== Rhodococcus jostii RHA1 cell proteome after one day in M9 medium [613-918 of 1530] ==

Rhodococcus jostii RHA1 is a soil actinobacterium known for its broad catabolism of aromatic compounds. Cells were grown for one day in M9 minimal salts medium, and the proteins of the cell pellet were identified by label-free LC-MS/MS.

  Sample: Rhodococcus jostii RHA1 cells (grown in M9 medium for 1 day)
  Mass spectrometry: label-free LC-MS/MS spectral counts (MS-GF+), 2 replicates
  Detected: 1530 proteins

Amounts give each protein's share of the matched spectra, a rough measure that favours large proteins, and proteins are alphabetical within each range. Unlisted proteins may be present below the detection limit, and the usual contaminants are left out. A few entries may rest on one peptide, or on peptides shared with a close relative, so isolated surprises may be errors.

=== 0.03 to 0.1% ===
Peptide chain release factor 1 (prfA); Tetratrico peptide repeat group 5 domain-containing protein (RHA1_ro00938); possible response regulator (RHA1_ro00998); aminomethyltransferase (RHA1_ro01148); probable alpha-glucosidase (RHA1_ro01389); diaminopimelate decarboxylase (RHA1_ro01489); probable ABC transporter, permease component (RHA1_ro01598); pyridoxamine 5prime-phosphate oxidase (RHA1_ro01641); possible acetyltransferase (RHA1_ro02026); acyl-[acyl-carrier-protein]desaturase (RHA1_ro02258).
mycothiol-dependent formaldehyde dehydrogenase (RHA1_ro02587); enoyl-CoA hydratase (RHA1_ro02860); possible butyryl-CoA dehydrogenase (RHA1_ro03390); possible glycosyltransferase (RHA1_ro04109); dihydropteroate synthase (RHA1_ro04409); probable histidine triad (HIT) protein (RHA1_ro04743); Metallo-beta-lactamase domain-containing protein (RHA1_ro05034); acyl-CoA dehydrogenase (RHA1_ro05100); possible conserved lipoprotein (RHA1_ro05113); Uncharacterized protein (RHA1_ro05690).
probable cysteine desulfurase (RHA1_ro05699); thymidine phosphorylase (RHA1_ro06250); ABC superfamily, ATP-binding component (RHA1_ro06407); phosphoglucomutase (RHA1_ro06413); Methyltransferase type 11 domain-containing protein (RHA1_ro06454).

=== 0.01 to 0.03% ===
Ornithine carbamoyltransferase (argF); Cytidylate kinase (cmk); 1-deoxy-D-xylulose 5-phosphate reductoisomerase (dxr); Bifunctional protein GlmU (glmU); 1-(5-phosphoribosyl)-5-[(5-phosphoribosylamino)methylideneamino] imidazole-4-carboxamide isomerase (hisA); Phosphoribosyl-ATP pyrophosphatase (hisE); Imidazole glycerol phosphate synthase subunit HisF (hisF); 4-hydroxy-3-methylbut-2-enyl diphosphate reductase (ispH); tRNA-specific 2-thiouridylase MnmA (mnmA); Mycothiol acetyltransferase (mshD); UDP-N-acetylmuramoylalanine--D-glutamate ligase (murD); UDP-N-acetylglucosamine--N-acetylmuramyl-(pentapeptide) pyrophosphoryl-undecaprenol N-acetylglucosamine transferase (murG); Endonuclease NucS (nucS); Transcription antitermination protein NusB (nusB); Oligoribonuclease (orn); Aromatic amino acid aminotransferase (pat); Pyridoxal 5'-phosphate synthase subunit PdxT (pdxT); Phosphate import ATP-binding protein PstB (pstB); Phosphoribosylaminoimidazole-succinocarboxamide synthase (purC); Formate-dependent phosphoribosylglycinamide formyltransferase (purT); Uridylate kinase (pyrH); probable modulator of DNA gyrase protein, TldD (RHA1_ro00162); probable ATP-dependent Clp protease ATP-binding subunit (RHA1_ro00243); succinate-semialdehyde dehydrogenase (NAD(P)(+)) (RHA1_ro00587); probable transcriptional regulator, IclR family (RHA1_ro00765).
glycosyl transferase (RHA1_ro00831); TIGR02680 family protein (RHA1_ro00875); probable phosphoglycerate mutase (RHA1_ro00880); probable oxidoreductase (RHA1_ro00882); glycine dehydrogenase (decarboxylating) (RHA1_ro00902); glycine cleavage system H protein (RHA1_ro00907); Copper transport outer membrane protein, MctB (RHA1_ro00932); DNA repair protein RecN (RHA1_ro00934); UPF0434 protein RHA1_ro00947 (RHA1_ro00947); possible long-chain acyl-CoA synthase (RHA1_ro00948); N-acetyl-gamma-glutamyl-phosphate reductase (RHA1_ro00956); RecA/RadA recombinase (RHA1_ro00965); SalK (RHA1_ro00975); excision nuclease ABC subunit B (RHA1_ro00976); probable dephospho-CoA kinase (RHA1_ro00978); ABC transporter, substrate-binding component (RHA1_ro00983); nicotinate-nucleotide diphosphorylase (carboxylating) (RHA1_ro01036); Low molecular weight antigen MTB12-like C-terminal domain-containing protein (RHA1_ro01076); UDP-N-acetylmuramoyl-tripeptide--D-alanyl-D-alanine ligase (RHA1_ro01092); UDP-N-acetylmuramoylalanyl-D-glutamate--2,6-diaminopimelate ligase (RHA1_ro01093); 5,10-methylenetetrahydrofolate reductase (RHA1_ro01105); geranylgeranyl pyrophosphate synthase (RHA1_ro01106); DUF3043 domain-containing protein (RHA1_ro01142); nicotinate-nucleotide--dimethylbenzimidazole phosphoribosyltransferase (RHA1_ro01145); probable alpha-ribazole phosphatase (RHA1_ro01181).
phosphoglycolate phosphatase (RHA1_ro01185); GTP-binding protein (RHA1_ro01238); phosphate starvation-induced protein (RHA1_ro01242); sulfate adenylyltransferase small subunit (RHA1_ro01253); ABC sulfate/ thiosulfate porter, substrate binding component (RHA1_ro01273); Circularly permuted ATP-grasp type 2 domain-containing protein (RHA1_ro01284); probable acetyltransferase (RHA1_ro01305); transcriptional regulator, GntR family (RHA1_ro01349); thioesterase (RHA1_ro01394); Uncharacterized protein (RHA1_ro01407); Uncharacterized protein (RHA1_ro01440); probable alpha amylase (RHA1_ro01448); L-threonylcarbamoyladenylate synthase (RHA1_ro01481); DUF3105 domain-containing protein (RHA1_ro01491); DUF305 domain-containing protein (RHA1_ro01492); Activator of Hsp90 ATPase homologue 1/2-like C-terminal domain-containing protein (RHA1_ro01531); possible enoyl-CoA hydratase (RHA1_ro01540); shikimate 5-dehydrogenase (RHA1_ro01564); possible acetyltransferase (RHA1_ro01591); possible transcriptional activator TenA (RHA1_ro01597); riboflavin synthase beta subunit (RHA1_ro01631); possible pyridoxamine 5prime-phosphate oxidase-related protein (RHA1_ro01663); aldehyde dehydrogenase (RHA1_ro01771); tellurium resistance protein (RHA1_ro01775); probable NADPH--hemoprotein reductase (RHA1_ro01798).
NmrA-like domain-containing protein (RHA1_ro01802); aryl-alcohol dehydrogenase (NADP+) (RHA1_ro01880); possible alkaline shock protein (RHA1_ro01915); Mce-associated membrane protein (RHA1_ro01964); possible Mce family protein (RHA1_ro01967); possible Mce family protein (RHA1_ro01968); probable bifunctional ABC transport system (RHA1_ro01974); probable protein translocation complex preprotein translocase subunit (RHA1_ro01981); Broad specificity phosphatase PhoE (RHA1_ro02036); porphobilinogen synthase (RHA1_ro02050); hydroxymethylbilane synthase (RHA1_ro02052); probable exopolyphosphatase (RHA1_ro02065); response regulator, two-component system (RHA1_ro02068); probable chloride peroxidase (RHA1_ro02074); DUF2505 domain-containing protein (RHA1_ro02087); possible transcriptional regulator (RHA1_ro02105); 3-hydroxybutyryl-CoA dehydrogenase (RHA1_ro02121); probable nucleoside-diphosphate-sugar epimerase (RHA1_ro02137); probable carboxyvinyl-carboxyphosphonate phosphorylmutase (RHA1_ro02162); superoxide dismutase (RHA1_ro02173); thiamine biosynthesis protein ThiC (RHA1_ro02182); phosphomethylpyrimidine kinase (RHA1_ro02183); thiazole biosynthesis protein ThiG (RHA1_ro02188); probable D-amino acid dehydrogenase (RHA1_ro02190); phosphate acetyltransferase (RHA1_ro02197).
universal stress protein (RHA1_ro02261); possible universal stress protein (RHA1_ro02263); probable fumarylacetoacetase (RHA1_ro02309); probable NADPH:quinone reductase (RHA1_ro02339); sugar transporter, MFS superfamily (RHA1_ro02365); catechol 1,2-dioxygenase (RHA1_ro02373); Luciferase-like domain-containing protein (RHA1_ro02439); probable hydrolase (RHA1_ro02529); possible ATP-dependent Clp protease ATP-binding subunit (RHA1_ro02582); probable acetyl-CoA C-acetyltransferase (RHA1_ro02734); probable NADP dependent oxidoreductase (RHA1_ro02813); phenylacetic acid degradation ring hydroxlyating complex protein 3 (RHA1_ro02857); phenylacetic acid degradation ring hydroxlyating complex protein 2 (RHA1_ro02858); beta-ketoadipyl CoA thiolase (RHA1_ro02863); aldehyde dehydrogenase (NADP+) (RHA1_ro02898); ribose-5-phosphate isomerase (RHA1_ro02899); Polyketide cyclase (RHA1_ro02961); Diacylglycerol O-acyltransferase (RHA1_ro02966); Activator of Hsp90 ATPase homologue 1/2-like C-terminal domain-containing protein (RHA1_ro03046); dihydrolipoyl dehydrogenanse (RHA1_ro03318); pyruvate dehydrogenase E1 component beta subunit (RHA1_ro03320); probable 3-hydroxyacyl-CoA dehydrogenase (RHA1_ro03392); replicative DNA helicase (RHA1_ro03428); ABC sugar transporter, ATP-binding component (RHA1_ro03454); probable 5,10-methylenetetrahydromethanopterin reductase (RHA1_ro03459).
ABC amino acid transporter, ATP-binding component (RHA1_ro03470); probable tRNA nucleotidyltransferase (RHA1_ro03641); probable N-acetylmuramoyl-L-alanine amidase (RHA1_ro03652); probable membrane protein, OxaA family (RHA1_ro03662); probable serine/threonine protein kinase (RHA1_ro03696); probable phosphoprotein phosphatase (RHA1_ro03700); ABM domain-containing protein (RHA1_ro03726); Phosphoglycerate mutase (RHA1_ro03730); 3-oxoacid CoA-transferase beta subunit (RHA1_ro03893); 3-hydroxyacyl-CoA dehydrogenase (RHA1_ro03952); protein-methionine-S-oxide reductase (RHA1_ro04011); probable ankyrin protein (RHA1_ro04040); probable stage II sporulation protein (RHA1_ro04051); Pyridoxamine 5'-phosphate oxidase N-terminal domain-containing protein (RHA1_ro04083); dTDP-glucose 4,6-dehydratase (RHA1_ro04098); ABC O-antigen transporter, ATP-binding component (RHA1_ro04114); probable cysteine desulfurase (RHA1_ro04117); Glycolipid-binding domain-containing protein (RHA1_ro04151); tRNA adenosine deaminase-associated protein (RHA1_ro04153); CsbD-like domain-containing protein (RHA1_ro04155); probable antigen 85 complex protein (RHA1_ro04189); DNA polymerase III subunit (RHA1_ro04199); probable cobyric acid synthase (RHA1_ro04217); catalase (RHA1_ro04309); Holin-X, holin superfamily III (RHA1_ro04328).
GTP cyclohydrolase I (RHA1_ro04408); alanine dehydrogenase (RHA1_ro04466); NodB homology domain-containing protein (RHA1_ro04520); 4-aminobutyrate transaminase (RHA1_ro04544); Uncharacterized protein (RHA1_ro04709); methionyl-tRNA formyltransferase (RHA1_ro04712); Metallo-beta-lactamase domain-containing protein (RHA1_ro04825); DUF3073 domain-containing protein (RHA1_ro04842); possible branched-chain amino-acid aminotransferase (RHA1_ro04846); phosphate transport system protein PhoU (RHA1_ro04866); probable tRNA-dihydrouridine synthase (RHA1_ro04868); monooxygenase (RHA1_ro04901); possible hydroxylase (RHA1_ro04934); possible resuscitation-promoting factor (RHA1_ro04962); probable cold shock protein (RHA1_ro04964); probable enoyl-CoA hydratase (RHA1_ro05033); O-acetylhomoserine aminocarboxypropyltransferase (RHA1_ro05069); phosphoribosylanthranilate isomerase (RHA1_ro05141); VOC domain-containing protein (RHA1_ro05145); Secreted protein (RHA1_ro05181); DUF2613 domain-containing protein (RHA1_ro05193); possible universal stress protein (RHA1_ro05195); PAS domain-containing protein (RHA1_ro05238); 3-oxoacyl-[acyl-carrier-protein] reductase (RHA1_ro05394); GDP-L-fucose synthase (RHA1_ro05445).
protein-tyrosine-phosphatase (RHA1_ro05454); probable protease (RHA1_ro05481); Dynamin N-terminal domain-containing protein (RHA1_ro05487); possible chorismate mutase (RHA1_ro05569); Serine aminopeptidase S33 domain-containing protein (RHA1_ro05583); DUF305 domain-containing protein (RHA1_ro05613); Putative regulatory protein FmdB zinc ribbon domain-containing protein (RHA1_ro05630); glutamine transport ATP-binding protein GlnQ (RHA1_ro05667); DUF218 domain-containing protein (RHA1_ro05676); peptide chain release factor RF3 (RHA1_ro05692); probable acyl-CoA synthetase (RHA1_ro05693); hypothetical protein (RHA1_ro05703); Uncharacterized protein (RHA1_ro05721); phosphatase, Ppx/GppA family (RHA1_ro05780); possible limonene 1,2-epoxide hydrolase (RHA1_ro05861); CoA ligase (RHA1_ro05954); succinyl-diaminopimelate desuccinylase (RHA1_ro05964); acyl-CoA synthetase (RHA1_ro05967); DUF3117 domain-containing protein (RHA1_ro05972); probable O-methyltransferase (RHA1_ro05976); possible serine protease, C-terminal (RHA1_ro05979); possible enoyl-CoA hydratase (RHA1_ro06025); ABC lipoprotein transporter, ATPase component (RHA1_ro06048); Uncharacterized protein (RHA1_ro06086); ABC drug resistance transporter, ATP-binding protein (RHA1_ro06130).
Dienelactone hydrolase domain-containing protein (RHA1_ro06176); alanine racemase (RHA1_ro06180); response regulator (RHA1_ro06210); possible rhodanese-related sulfurtransferase (RHA1_ro06229); homoserine O-acetyltransferase (RHA1_ro06236); probable DNA-(apurinic or apyrimidinic site) lyase (RHA1_ro06240); uracil phosphoribosyltransferase (RHA1_ro06255); AIG2-like family protein (RHA1_ro06261); glycerol-3-phosphate dehydrogenase (RHA1_ro06265); phosphoribosylaminoimidazole carboxylase catalytic subunit (RHA1_ro06300); TIGR03089 family protein (RHA1_ro06303); hypothetical protein (RHA1_ro06328); Diacylglycerol O-acyltransferase (RHA1_ro06332); sigma factor, sigma 70 type, group 4 (ECF) (RHA1_ro06341); transcriptional regulator, TetR family (RHA1_ro06359); molybdopterin biosynthesis protein (RHA1_ro06361); possible esterase (RHA1_ro06374); NADH pyrophosphatase (RHA1_ro06379); probable O-succinylbenzoate--CoA ligase (RHA1_ro06398); Nudix hydrolase domain-containing protein (RHA1_ro06452); Oxidoreductase (RHA1_ro06482); acetolactate synthase small subunit (RHA1_ro06487); 2-hydroxyhepta-2,4-diene-1,7-dioate isomerase (RHA1_ro06492); probable cystathionine gamma-lyase (RHA1_ro06506); uracil-DNA glycosylase (RHA1_ro06512).
50S ribosomal protein L28 (RHA1_ro06514); cell division protein (RHA1_ro06529); Amidohydrolase-related domain-containing protein (RHA1_ro06534); Alpha/beta hydrolase (RHA1_ro06608); N-acetyltransferase domain-containing protein (RHA1_ro06613); cob(I)yrinic acid a,c-diamide adenosyltransferase (RHA1_ro06615); uroporphyrin-III C-methyltransferase (RHA1_ro06617); probable Fe(2+)-dependent transcriptional regulator (RHA1_ro06652); riboflavin kinase/ FAD synthetase (RHA1_ro06653); HicB family protein (RHA1_ro06744); glutamate transport ATP-binding protein GluA (RHA1_ro06770); GTP-binding protein (RHA1_ro06778); Uncharacterized protein (RHA1_ro06802); probable RNA helicase (RHA1_ro06818); dUTP diphosphatase (RHA1_ro06829); DUF3710 domain-containing protein (RHA1_ro06830); ABC daunorubicin resistance transporter, ATP-binding component (RHA1_ro06841); AFG1-like ATPase (RHA1_ro06866); HIT domain-containing protein (RHA1_ro06879); Kinase (RHA1_ro07133); Xaa-Pro dipeptidase (RHA1_ro07144); probable uracil phosphoribosyltransferase (RHA1_ro07147); dihydroorotase (RHA1_ro07149); PH domain-containing protein (RHA1_ro07150); methionyl-tRNA formyltransferase (RHA1_ro07163).
riboflavin synthase alpha subunit (RHA1_ro07169); Glucose-6-phosphate dehydrogenase assembly protein OpcA (RHA1_ro07183); possible metal-sulfur cluster protein (RHA1_ro07201); ABC transporter, ATP-binding protein (RHA1_ro07204); DUF3097 domain-containing protein (RHA1_ro07217); possible thioesterase (RHA1_ro07255); Ribbon-helix-helix protein CopG domain-containing protein (RHA1_ro08126); probable chromosome partitioning protein, ParA family (RHA1_ro08600); possible ATPase involved in chromosome partitioning (RHA1_ro08605); Uncharacterized protein (RHA1_ro08742); probable transcriptional regulator, GntR family (RHA1_ro08791); Flp pilus assembly protein TadB (RHA1_ro10046); Type II secretion system protein GspF domain-containing protein (RHA1_ro10047); Uncharacterized protein (RHA1_ro10064); sensor kinase, two-component system (RHA1_ro10122); probable transcriptional regulator, GntR family (RHA1_ro10425); Peptidase S8/S53 domain-containing protein (RHA1_ro11076); Lsr2 DNA-binding domain-containing protein (RHA1_ro11088); possible transcriptional regulator, GntR family (RHA1_ro11186); DUF305 domain-containing protein (RHA1_ro11207); possible ATPase, ParA type (RHA1_ro11263); Ribosome maturation factor RimP (rimP); Large ribosomal subunit protein uL30 (rpmD); Large ribosomal subunit protein bL35 (rpmI); Small ribosomal subunit protein bS18A (rpsR1).
Ribosomal RNA small subunit methyltransferase H (rsmH); Holliday junction branch migration complex subunit RuvA (ruvA); tRNA (guanine-N(7)-)-methyltransferase (trmB); Anthranilate phosphoribosyltransferase (trpD); Urease accessory protein UreG (ureG); Probable cell division protein WhiA (whiA).